Title: clpP1 ATP-dependent Clp protease proteolytic subunit in Rhizobium favelukesii

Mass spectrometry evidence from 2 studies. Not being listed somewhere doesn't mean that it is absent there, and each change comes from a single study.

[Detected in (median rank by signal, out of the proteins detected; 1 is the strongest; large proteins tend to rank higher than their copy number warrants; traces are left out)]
cultured cells; #190 of 3300 (1 study)

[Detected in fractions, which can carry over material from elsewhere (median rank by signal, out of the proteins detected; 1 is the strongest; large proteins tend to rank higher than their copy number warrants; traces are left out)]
cultured cells, cytosol; #160 of 1800 (1 study)
cultured cells, membranes; #770 of 2800 (1 study)